## Nitroxoline-resistant Escherichia coli mutant M10 carrying mprA and envZ mutations versus parent ATCC 25922 [1-344 of 688]

Mutant M10 was selected from E. coli ATCC 25922 by prolonged exposure to slowly increasing sub-inhibitory nitroxoline, a metal-chelating antibiotic used for urinary tract infections. It has a premature stop codon in mprA (emrR), the repressor of the EmrAB efflux pump, and a mutation in envZ, the sensor kinase that with OmpR controls the balance of the outer membrane porins OmpF and OmpC. Mutant and parent were grown in Mueller-Hinton broth to early stationary phase for whole-cell proteomics.

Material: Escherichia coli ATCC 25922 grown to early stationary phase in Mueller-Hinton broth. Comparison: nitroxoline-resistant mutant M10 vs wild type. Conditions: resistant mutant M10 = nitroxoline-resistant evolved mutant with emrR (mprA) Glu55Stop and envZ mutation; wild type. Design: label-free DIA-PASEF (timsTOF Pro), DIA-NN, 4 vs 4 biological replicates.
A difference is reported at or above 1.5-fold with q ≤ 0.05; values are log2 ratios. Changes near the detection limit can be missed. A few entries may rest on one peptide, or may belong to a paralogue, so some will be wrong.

Of 1927 proteins tested, 268 were higher and 420 lower in “resistant mutant M10” than in “wild type”.

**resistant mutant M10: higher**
gene_name,accession,log2_ratio,replicates_agreeing
emrA,P27303,+4.6,4/4
yhbW,P0ADV5,+4.3,4/4
nfsA,P17117,+4.0,4/4
yeiR,P33030,+3.5,4/4
ybcY,P77460,+3.3,4/4
pqqU,P76115,+3.2,4/4
sbmA,P0AFY6,+3.2,4/4
emrB,P0AEJ0,+2.9,4/4
rcnB,P64534,+2.8,4/4
ybjN,P0AAY6,+2.7,3/3
rimK,P0C0U4,+2.7,4/4
lasT,P37005,+2.7,4/4
hemB,P0ACB2,+2.6,4/4
yqgF,P0A8I1,+2.4,4/4
tolC,P02930,+2.4,4/4
gshB,P04425,+2.3,4/4
gshA,P0A6W9,+2.3,4/4
yiaD,P37665,+2.2,4/4
mdaB,P0AEY5,+2.2,4/4
yqgE,P0A8W5,+2.2,4/4
nfsB,P38489,+2.2,4/4
yadG,P36879,+2.1,4/4
mlaD,P64604,+2.0,4/4
yecD,P0ADI7,+2.0,4/4
bioD1,P13000,+1.9,4/4
ribB,P0A7J0,+1.9,4/4
cspA,P0A9X9,+1.9,4/4
murP,P77272,+1.9,2/2
bioB,P12996,+1.9,4/4
pspC,P0AFN2,+1.8,4/4
endA,P25736,+1.8,4/4
csdA,Q46925,+1.8,4/4
amiC,P63883,+1.8,4/4
sdaB,P30744,+1.8,4/4
queE,P64554,+1.8,4/4
hybE,P0AAN1,+1.8,4/4
mlaC,P0ADV7,+1.7,4/4
pspB,P0AFM9,+1.7,4/4
mdlA,P77265,+1.7,4/4
amiA,P36548,+1.7,4/4
greB,P30128,+1.7,4/4
yrfG,P64636,+1.7,4/4
yebO,P64499,+1.6,3/3
smrA,P76053,+1.6,4/4
yobH,Q2MB16,+1.6,4/4
bolA,P0ABE2,+1.6,3/3
envZ,P0AEJ4,+1.5,4/4
flk,P15286,+1.5,4/4
acrD,P24177,+1.5,4/4
ispD,Q46893,+1.5,4/4
gudX,Q46915,+1.5,4/4
rluB,P37765,+1.5,4/4
luxS,P45578,+1.4,4/4
zapD,P36680,+1.4,4/4
dgcJ,P76237,+1.4,4/4
ubiU,P45527,+1.4,4/4
gcd,P15877,+1.4,4/4
ribA,P0A7I7,+1.4,4/4
mlaF,P63386,+1.4,4/4
yahJ,P77554,+1.4,4/4
ygfZ,P0ADE8,+1.4,4/4
ydbK,P52647,+1.4,4/4
truD,Q57261,+1.4,4/4
thyA,P0A884,+1.3,4/4
pdeF,P77172,+1.3,4/4
mlaB,P64602,+1.3,4/4
mlaE,P64606,+1.3,4/4
acrA,P0AE06,+1.3,4/4
barA,P0AEC5,+1.3,3/3
leuA,P09151,+1.3,4/4
cysH,P17854,+1.3,4/4
ybaL,P39830,+1.3,4/4
rhlE,P25888,+1.3,4/4
ybhB,P12994,+1.3,3/3
dacA,P0AEB2,+1.2,4/4
slyX,P0A8R4,+1.2,4/4
aroH,P00887,+1.2,4/4
nlpD,P0ADA3,+1.2,4/4
rlmN,P36979,+1.2,4/4
rdgB,P52061,+1.2,4/4
pqiB,P43671,+1.2,4/4
lptC,P0ADV9,+1.2,4/4
folB,P0AC16,+1.2,4/4
prfA,P0A7I0,+1.2,4/4
yhdE,P25536,+1.2,4/4
parE,P20083,+1.2,4/4
acrB,P31224,+1.2,4/4
bioF,P12998,+1.2,4/4
zwf,P0AC53,+1.2,4/4
iscX,P0C0L9,+1.1,4/4
srkA,P0C0K3,+1.1,4/4
hfq,P0A6X3,+1.1,4/4
parC,P0AFI2,+1.1,4/4
ompR,P0AA16,+1.1,4/4
aaeR,P67662,+1.1,4/4
cadC,P23890,+1.1,4/4
ftsH,P0AAI3,+1.1,4/4
zapA,P0ADS2,+1.1,4/4
ibaG,P0A9W6,+1.1,4/4
mnmG,P0A6U3,+1.1,4/4
menD,P17109,+1.1,4/4
flu,P39180,+1.1,4/4
mreB,P0A9X4,+1.1,4/4
kdsD,P45395,+1.1,4/4
bioA,P12995,+1.1,4/4
hdhA,P0AET8,+1.1,4/4
yfjD,P37908,+1.1,3/3
mreC,P16926,+1.1,4/4
cmoM,P36566,+1.1,4/4
udk,P0A8F4,+1.1,4/4
hypF,P30131,+1.0,4/4
rho,P0AG30,+1.0,4/4
mazG,P0AEY3,+1.0,4/4
ynbB,P76091,+1.0,4/4
mrdA,P0AD65,+1.0,4/4
rlpA,P10100,+1.0,4/4
pcm,P0A7A5,+1.0,4/4
leuB,P30125,+1.0,4/4
murC,P17952,+1.0,4/4
yciA,P0A8Z0,+1.0,4/4
rnd,P09155,+1.0,4/4
rsfS,P0AAT6,+1.0,4/4
ycbB,P22525,+1.0,4/4
mdlB,P0AAG5,+1.0,4/4
tolQ,P0ABU9,+1.0,4/4
tolA,P19934,+1.0,4/4
lolD,P75957,+1.0,4/4
wecB,P27828,+1.0,4/4
obgE,P42641,+1.0,4/4
yafV,Q47679,+0.9,4/4
mrdB,P0ABG7,+0.9,4/4
sdaC,P0AAD6,+0.9,4/4
ligA,P15042,+0.9,4/4
csrA,P69913,+0.9,4/4
glpD,P13035,+0.9,4/4
dnaG,P0ABS5,+0.9,4/4
yhdP,P46474,+0.9,4/4
yceD,P0AB28,+0.9,4/4
rsxC,P77611,+0.9,4/4
yhbY,P0AGK4,+0.9,4/4
ompC,P06996,+0.9,4/4
degS,P0AEE3,+0.9,4/4
recD,P04993,+0.9,4/4
rsxG,P77285,+0.9,4/4
ftsP,P26648,+0.9,4/4
ydjF,P77721,+0.9,4/4
ybgC,P0A8Z3,+0.9,4/4
trmL,P0AGJ7,+0.9,4/4
cspE,P0A972,+0.9,4/4
hybA,P0AAJ8,+0.9,4/4
mtgA,P46022,+0.9,3/3
rapZ,P0A894,+0.9,4/4
tcyL,P0AFT2,+0.9,4/4
queF,Q46920,+0.9,4/4
miaB,P0AEI1,+0.9,4/4
recB,P08394,+0.9,4/4

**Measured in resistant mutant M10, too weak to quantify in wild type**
symbol,protein_id,replicates_detected
idi,Q46822,4/4

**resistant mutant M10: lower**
gene,protein_id,log2_ratio,replicates_agreeing
fliC,P04949,-6.2,4/4
ompF,P02931,-5.9,2/2
glcG,P0AEQ1,-5.0,3/3
malP,P00490,-4.9,4/4
glcB,P37330,-4.9,4/4
gltI,P37902,-3.7,4/4
fliN,P15070,-3.6,2/2
putA,P09546,-3.5,4/4
tar,P07017,-3.5,3/3
trpGD,P00904,-3.4,3/3
agp,P19926,-3.2,4/4
gatZ,P0C8J8,-3.2,3/3
malQ,P15977,-3.2,4/4
malI,P18811,-3.2,4/4
fucO,P0A9S1,-3.2,4/4
pspE,P23857,-3.2,3/3
cheZ,P0A9H9,-3.1,2/2
ydcH,P0ACW6,-3.1,4/4
cheY,P0AE67,-3.1,3/3
dadA,P0A6J5,-3.0,4/4
nmpC,P21420,-3.0,4/4
tnaA,P0A853,-3.0,4/4
dadX,P29012,-3.0,3/3
lldD,P33232,-2.9,4/4
maeB,P76558,-2.9,4/4
aceA,P0A9G6,-2.9,4/4
oppA,P23843,-2.9,4/4
entF,P11454,-2.8,4/4
fucI,P69922,-2.7,3/3
hisJ,P0AEU0,-2.7,3/3
acs,P27550,-2.7,4/4
fepA,P05825,-2.7,4/4
dctA,P0A830,-2.7,4/4
cycA,P0AAE0,-2.6,4/4
ytfQ,P39325,-2.6,2/2
trpA,P0A877,-2.6,4/4
uxaB,P0A6L7,-2.6,2/2
gltA,P0ABH7,-2.6,4/4
katG,P13029,-2.6,4/4
trpC,P00909,-2.6,4/4
putP,P07117,-2.5,4/4
uxaC,P0A8G3,-2.5,4/4
fdnH,P0AAJ3,-2.5,3/3
rmf,P0AFW2,-2.4,4/4
yncE,P76116,-2.4,4/4
ompT,P09169,-2.4,3/3
trpB,P0A879,-2.4,4/4
aldA,P25553,-2.4,3/3
malE,P0AEX9,-2.3,4/4
yhiI,P37626,-2.3,4/4
mdh,P61889,-2.3,4/4
fdhF,P07658,-2.3,4/4
trpE,P00895,-2.3,3/3
thrA,P00561,-2.3,4/4
pdxI,P25906,-2.2,4/4
hycE,P16431,-2.2,4/4
hycB,P0AAK1,-2.2,4/4
uspC,P46888,-2.2,4/4
ompW,P0A915,-2.2,3/3
pyrB,P0A786,-2.2,4/4
pyrI,P0A7F3,-2.2,4/4
hycG,P16433,-2.1,2/2
thrB,P00547,-2.1,4/4
fbaB,P0A991,-2.1,4/4
iraP,P0AAN9,-2.1,3/3
hycF,P16432,-2.1,2/2
rbsB,P02925,-2.1,4/4
fadL,P10384,-2.0,2/2
uspF,P37903,-2.0,4/4
wrbA,P0A8G6,-2.0,4/4
tsr,P02942,-2.0,2/2
manY,P69801,-2.0,4/4
fadJ,P77399,-2.0,3/3
glpQ,P09394,-2.0,4/4
yeiG,P33018,-2.0,3/3
yeaD,P39173,-2.0,4/4
melA,P06720,-2.0,4/4
fecA,P13036,-1.9,2/2
intF,P71298,-1.9,4/4
manC,P24174,-1.9,3/3
rihA,P41409,-1.9,4/4
pckA,P22259,-1.9,4/4
gldA,P0A9S5,-1.9,4/4
sucD,P0AGE9,-1.9,4/4
sucC,P0A836,-1.9,4/4
rihC,P22564,-1.9,4/4
flgM,P0AEM4,-1.8,2/2
hcxB,P30178,-1.8,4/4
gabD,P25526,-1.8,2/2
manZ,P69805,-1.8,4/4
icd,P08200,-1.8,4/4
entA,P15047,-1.8,4/4
sad,P76149,-1.8,4/4
tdcE,P42632,-1.8,4/4
yajO,P77735,-1.8,4/4
sra,P68191,-1.8,4/4
lysA,P00861,-1.8,2/2
qorA,P28304,-1.8,4/4
thrC,P00934,-1.7,4/4
fumA,P0AC33,-1.7,4/4
dtpB,P36837,-1.7,4/4
nlpA,P04846,-1.7,4/4
ybdZ,P18393,-1.7,2/2
ilvC,P05793,-1.7,4/4
entB,P0ADI4,-1.7,4/4
aphA,P0AE22,-1.7,4/4
rbbA,P37624,-1.7,3/3
entE,P10378,-1.7,4/4
ilvB,P08142,-1.7,4/4
cpdB,P08331,-1.6,4/4
thiE,P30137,-1.6,3/3
allE,P75713,-1.6,2/2
treB,P36672,-1.6,4/4
fsaB,P32669,-1.6,2/2
cydB,P0ABK2,-1.6,4/4
grxB,P0AC59,-1.6,4/4
uxuA,P24215,-1.6,4/4
hmp,P24232,-1.6,4/4
tdcF,P0AGL2,-1.6,4/4
dhaK,P76015,-1.6,3/3
nagE,P09323,-1.6,4/4
yeaY,P0AA91,-1.6,4/4
pntA,P07001,-1.6,4/4
btuB,P06129,-1.6,4/4
gpmA,P62707,-1.6,4/4
uidA,P05804,-1.6,2/2
hyaB,P0ACD8,-1.6,2/2
ybeL,P0AAT9,-1.5,4/4
entH,P0A8Y8,-1.5,2/2
xdhB,Q46800,-1.5,2/2
dinD,P23840,-1.5,2/2
manX,P69797,-1.5,4/4
sseA,P31142,-1.5,4/4
aspC,P00509,-1.5,4/4
garR,P0ABQ2,-1.5,4/4
cadA,P0A9H3,-1.5,4/4
gltL,P0AAG3,-1.5,3/3
hisG,P60757,-1.5,4/4
hisC,P06986,-1.5,4/4
yniA,P77739,-1.5,4/4
mtlD,P09424,-1.5,4/4
fdnG,P24183,-1.5,4/4
zntA,P37617,-1.5,4/4
pntB,P0AB67,-1.5,4/4
agaV,P42904,-1.5,3/3
sucB,P0AFG6,-1.4,4/4
hisD,P06988,-1.4,4/4
otnK,Q46889,-1.4,2/2
caiD,P31551,-1.4,3/3
yagU,P0AAA1,-1.4,4/4
adhE,P0A9Q7,-1.4,4/4
rimL,P13857,-1.4,4/4
asd,P0A9Q9,-1.4,4/4
pqqL,P31828,-1.4,4/4
eutM,P0ABF4,-1.4,3/3
gpr,Q46851,-1.4,4/4

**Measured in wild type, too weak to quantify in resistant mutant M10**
gene,protein_id,replicates_detected
argI/argF,P04391,4/4
lamB,P02943,4/4
cstA,P15078,4/4
malK,P68187,4/4
mprA,P0ACR9,4/4
sxy,P75869,4/4
evgA,P0ACZ4,4/4
malF,P02916,4/4
cheW,P0A964,4/4
xylF,P37387,4/4
hydN,P0AAK4,4/4
glcD,P0AEP9,4/4
yddM,P67699,4/4
glcE,P52073,4/4
gltK,P0AER5,4/4
yqeF,Q46939,4/4
flgH,P0A6S0,4/4
metE,P25665,4/4
adhP,P39451,4/4
fliF,P25798,4/4
actP,P32705,4/4
yoeA,P76356,4/4
yegD,P36928,4/4
ytfE,P69506,4/4
rpoS,P13445,4/4
fixC,P68644,4/4
gatD,P0A9S3,4/4
oxc,P0AFI0,4/4
malS,P25718,4/4
gabT,P22256,4/4
ydeP,P77561,4/4

EmrA rises about 24-fold along with the nitroreductases NfsA and NfsB, glutathione synthesis enzymes GshA and GshB, and the outer membrane channel TolC. Flagellin (FliC) drops about 70-fold and OmpF about 60-fold, and chemotaxis proteins such as CheZ, CheY and Tar are also lower; LamB, MalK, MalF and MprA were not detected in the mutant. The mutant is a single evolved clone carrying several mutations, so individual changes cannot be assigned to one gene.